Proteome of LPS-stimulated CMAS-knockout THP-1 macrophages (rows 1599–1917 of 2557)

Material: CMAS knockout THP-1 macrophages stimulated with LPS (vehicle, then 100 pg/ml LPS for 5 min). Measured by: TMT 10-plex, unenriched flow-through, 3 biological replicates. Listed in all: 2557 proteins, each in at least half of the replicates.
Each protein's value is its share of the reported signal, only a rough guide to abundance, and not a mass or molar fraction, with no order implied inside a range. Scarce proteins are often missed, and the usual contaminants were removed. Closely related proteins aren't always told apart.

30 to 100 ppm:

• ARL8A
• BANF1
• DCTN1
• DOCK11
• ECPAS
• ERGIC3
• HMOX2
• SMARCC2
• TBRG4
• TUBA4A

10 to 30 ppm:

• AAK1
• AARS2
• ABCF1
• ABCF2
• ACAA2
• ACO1
• ACOT2
• ACOT9
• ACP1
• ACP3
• ACY1
• ADRM1
• AGFG1
• AHCYL1
• AKT1
• ALAD
• AP3M1
• APOBEC3G
• ARFGAP3
• ARHGAP10
• ARPC5L
• ATP13A3
• ATP5F1D
• ATP5MK
• ATP6V0A1
• ATP6V0D1
• BAX
• BCAP29
• BID
• BUD31
• CARHSP1
• CASP3
• CCDC86
• CD109
• CD2BP2
• CD33
• CD38
• CDK11B
• CDKN2AIP
• CHID1
• CHTOP
• CIRBP
• CKB
• CLINT1
• CLPP
• CLPTM1
• COASY
• COPS3
• COPS6
• CPM
• CPSF1
• CROCC/CROCCP3
• CSTF1
• CSTF3
• CTSC
• CUL1
• CUL2
• CUL3
• CYB5B
• DHCR24
• DNAJC13
• DNAJC9
• DOK3
• DRAP1
• DYNC1LI1
• ECHDC1
• ECI1
• EDC4
• EEA1
• EHD1/EHD3
• EIF2B4
• EIF4G3
• ELOVL1
• EMC1
• EMC7
• ENOPH1
• ENY2
• ERH
• EVI2B
• EXOC4
• FAM50A
• FAM91A1
• FGD3
• FIP1L1
• FIS1
• FKBP1A
• FTL
• FXR1
• GABARAP/GABARAPL1/GABARAPL2
• GBA1
• GIT2
• GK/GK3
• GLA
• GLIPR2
• GLYR1
• GMPPB
• GNAS
• GNPAT
• GNS
• GOSR1
• GUSB
• H6PD
• HDHD5
• HEBP1
• HEBP2
• HIBCH
• HMBS
• HMGCS1
• HMGN1
• HMOX1
• HNRNPH2
• IKBKG
• INF2
• ITPA
• ITPR1
• IVD
• JUN
• KDM1A
• KDM3B
• KRR1
• LAIR1
• LAMTOR1
• LAMTOR2
• LAMTOR3
• LCP2
• LRRC8C
• LSM2
• LTV1
• LUC7L3
• MAP2K3/MAP2K6
• MAPKAPK5
• MARCKSL1
• MFSD10
• MGAT1
• MGST3
• MOB3A
• MRPL24
• MRPS34
• MRTFA
• MT1X/MT2A/MT1G
• MTA1
• MTSS1
• MYBBP1A
• MYCBP
• MYO1A
• NCEH1
• NCLN
• NDC1
• NDRG1
• NDUFB10
• NDUFB9
• NDUFS3
• NELFB
• NENF
• NFKB1
• NIBAN1
• NIT1
• NOC2L
• NOL6
• NOP16
• NPL
• NRAS/KRAS
• NSDHL
• NTPCR
• NUCB1
• NUDCD1
• NUF2
• NUP54
• NUP98
• NXF1
• OSBPL8
• P4HA1
• PAFAH1B3
• PAIP1
• PARP14
• PCYOX1L
• PDCD6
• PDCL3
• PDS5B
• PEA15
• PEDS1
• PELO
• PEPD
• PEX14
• PIN4
• PITPNA
• PITRM1
• PLCG2
• PLXNA1
• PLXNB2
• POFUT1
• POLDIP3
• POLR2H
• PPP1R14B
• PPP4C
• PPP4R2
• PREB
• PRKCA
• PRP4K
• PRPF31
• PRPSAP1
• PSMD5
• PSME3IP1
• PSMG1
• PTBP3
• PTGES2
• PTRH2
• PYM1
• QDPR
• RAB11FIP1
• RAB18
• RAB3GAP1
• RABGGTA
• RABL6
• RBM15
• RDX
• REPS1
• RFC4
• RIDA
• RNASEH2A
• RPLP1
• RRAGA/RRAGB
• RRM1
• SAMM50
• SCPEP1
• SDF4
• SEC24C
• SELENOF
• SEPTIN11
• SETD2
• SFSWAP
• SGTA
• SH3KBP1
• SLAMF8
• SLC25A22/SLC25A18
• SLC37A2
• SLC4A7
• SLC7A5
• SLK
• SLTM
• SMARCB1
• SMC4
• SMCHD1
• SNAP23
• SNX12
• SNX27
• SNX9
• SOAT1
• SON
• SPCS1
• SPTLC1
• SQLE
• SQSTM1
• SRI
• SRP19
• SRSF11
• STUB1
• SUMO3
• SYMPK
• TBC1D13
• TCERG1
• TGM2
• TGOLN2
• THBD
• THOC3
• TIAL1
• TIMM13
• TM9SF3
• TM9SF4
• TMED5
• TMEM205
• TMX3
• TNFAIP8L2
• TNPO3
• TOMM34
• TPD52
• TRIM21
• TRMT10C
• TRRAP
• TUBA1C
• TUBG2/TUBG1
• TXNL4A
• U2SURP
• UAP1L1
• UCHL3
• UFM1
• UNC45A
• UPF2
• UQCRH/UQCRHL
• USP10
• USP39
• USP4
• VAC14
• VPS36
• VRK1
• WAS
• WASF2
• WDR12
• WDR5
• WDR77
• XPOT
• XRCC1
• YTHDC1
• YTHDF2
• ZAP70
• ZC3H18
• ZC3H4
• ZPR1
• ZW10